mge Mitochondrial import receptor subunit TOM22 homolog, Drosophila melanogaster

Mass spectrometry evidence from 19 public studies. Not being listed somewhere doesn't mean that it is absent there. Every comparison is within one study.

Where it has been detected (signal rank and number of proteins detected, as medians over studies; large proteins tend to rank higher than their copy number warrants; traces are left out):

- testis | no. 660 of 5700 (1 study)
- flight muscle | no. 500 of 2200 (1 study)
- whole body | no. 1200 of 3100 (3 studies, 920 to 2400)
- male accessory gland | no. 870 of 1500 (1 study)
- midgut | no. 1100 of 1900 (2 studies, 890 to 1400)
- head | no. 1900 of 5300 (3 studies, 1900 to 2200)
- larva | no. 2100 of 5100 (2 studies, 2000 to 2200)
- prepupa | no. 3300 of 6900 (1 study)
- S2R+ cells | no. 3000 of 4200 (1 study)

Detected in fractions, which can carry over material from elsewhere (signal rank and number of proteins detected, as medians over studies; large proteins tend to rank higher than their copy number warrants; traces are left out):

- Kc167 cells, nucleus | no. 390 of 3600 (1 study)
- L2-4 cells, membranes | no. 420 of 3900 (1 study)
- L2-4 cells, final pellet | no. 470 of 3300 (1 study)
- L2-4 cells, soluble nuclear extract | no. 880 of 3800 (1 study)
- S2 cells, lipid droplets | no. 1100 of 4100 (1 study)

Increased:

- heterozygous atg2 mutation vs mtDNA mutator alone — whole third instar Drosophila melanogaster larvae — 1.5-fold (n=4)

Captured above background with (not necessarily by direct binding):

- cytosolic V5-TurboID vs lacZ without TurboID — NeutrAvidin pull-downs of biotinylated proteins from fat body of Drosophila melanogaster larvae 6 h after wing imaginal disc ablation — quantified only in cytosolic V5-TurboID (n=3)
- active TurboID-Rab2 Q65L vs inactive TurboID-Rab2 S20N — streptavidin pull-downs of biotinylated proteins from flies with pan-neuronal expression of TurboID-Rab2 — 3.1-fold (n=4)

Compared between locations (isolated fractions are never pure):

- jump muscle vs flight muscle — Drosophila melanogaster — 2-fold lower (n=2)